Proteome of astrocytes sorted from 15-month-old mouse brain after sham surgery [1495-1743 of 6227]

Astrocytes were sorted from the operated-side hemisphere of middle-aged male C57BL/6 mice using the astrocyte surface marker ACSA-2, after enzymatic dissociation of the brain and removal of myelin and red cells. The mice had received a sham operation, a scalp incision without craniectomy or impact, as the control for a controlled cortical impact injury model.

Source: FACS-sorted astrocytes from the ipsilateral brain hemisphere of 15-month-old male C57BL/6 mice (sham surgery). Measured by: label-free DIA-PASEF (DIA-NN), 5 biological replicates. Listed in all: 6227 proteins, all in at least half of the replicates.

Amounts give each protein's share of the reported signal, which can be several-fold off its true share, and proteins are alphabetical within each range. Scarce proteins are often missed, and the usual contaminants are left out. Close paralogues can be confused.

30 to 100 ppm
* Aamdc
* Aars1
* Abcb6
* Abhd3
* Acad12
* Acss2
* Agk
* Aip
* Akap9
* Anp32b
* Ap1b1
* Apod
* Aqp4
* Arcn1
* Arf6
* Arhgap1
* Arl8a
* Arl8b
* Ass1
* Atad3a
* Atg7
* Atl3
* Atp6ap2
* Atxn10
* Bcas1
* Bola1
* Bola3
* Ca4
* Cadm3
* Cald1
* Camk2d
* Caskin1
* Cbr4
* Cbs
* Cbx3
* Ccar1
* Ccdc33
* Ccdc88a
* Cetn2
* Chp1
* Clic1
* Clmn
* Cnpy3
* Cops2
* Cops3
* Cops6
* Cops7a
* Cops8
* Coro1b
* Cpne3
* Cr1l
* Ctsa
* Ctsl
* Ctso
* Cttn
* Cyp2j9
* Dctn1
* Ddah2
* Ddrgk1
* Ddx23
* Dmac2l
* Dnajb2
* Dnajc3
* Dnpep
* Dpp8
* Dtymk
* Dync1li1
* Echdc3
* Eif2s1
* Eif2s3x
* Eif3i
* Eif3l
* Eif4g3
* Emb
* Erap1
* Ergic1
* Fam76b
* Fdx2
* Fip1l1
* Gaa
* Gba1
* Gca
* Ggct
* Ggt1
* Glyr1
* Gna11
* Gnb5
* Gng10
* Golga2
* Gpd1l
* Gpt2
* Gsr
* Gss
* Gstm7
* H2-D1
* Hacd2
* Hacd3
* Hacl1
* Hagh
* Hccs
* Hcfc1
* Hdhd3
* Hmgcs1
* Hnrnpll
* Hook3
* Il33
* Ints2
* Itm2b
* Itsn1
* Khdrbs3
* Klc1
* Kpna6
* L2hgdh
* Lgals1
* Lima1
* Lsm8
* Lta4h
* Ltbp2
* Luc7l3
* Lztfl1
* Maged1
* Map7d1
* Mat2a
* Mix23
* Mrpl37
* Mrpl39
* Mrps23
* Msrb2
* Mup2
* Mvk
* Myg1
* Napb
* Ncln
* Ndrg3
* Ndufaf3
* Ndufaf4
* Necap2
* Nop56
* Nqo1
* Ntm
* Nudt13
* Nudt2
* Nup35
* Nup43
* Nup54
* Nup58
* Opa3
* Osbpl1a
* P33monox
* Pa2g4
* Pacsin3
* Pde6d
* Pdp2
* Pdxp
* Pfdn4
* Pfdn5
* Phkb
* Picalm
* Pitrm1
* Plaat3
* Plcb1
* Polr2c
* Pou3f4
* Ppdpf
* Ppil1
* Ppp1cc
* Ppp1r7
* Praf2
* Prdm16
* Prpf38b
* Prpf40a
* Prpf6
* Prpf8
* Psd2
* Psmc3
* Psmd6
* Ptgds
* Ptpra
* Ptprz1
* Rab23
* Rab3a
* Rbm39
* Rgs6
* RO60
* Rock2
* Rpl10a
* Rpl13
* Rpl15
* Rpl19
* Rpl31
* Rpl8
* Rprd2
* Rps27l
* Rps3a
* Rps6ka3
* Rufy2
* S100a10
* Safb2
* Scamp1
* Sec31a
* Sf1
* Sgsh
* Slc7a10
* Slc7a11
* Slirp
* Smad5
* Smim20
* Snap23
* Snd1
* Snrnp40
* Snx27
* Snx5
* Spcs2
* Sqor
* Ssb
* Strap
* Stt3a
* Stx12
* Sumo1
* Syne1
* Synj1
* Synm
* Tbcb
* Thoc3
* Thop1
* Tjp2
* Tmem11
* Tmem65
* Tmlhe
* Tmt1a
* Tom1
* Tom1l2
* Tomm70
* Trir
* Trmt112
* Tsg101
* Ucp3
* Uqcc2
* Uqcrh
* Urm1
* Usp14
* Vamp3
* Vps26a
* Vps29
* Vwa5a
* Ykt6
* Zc3h14
* Zmpste24
* Znf207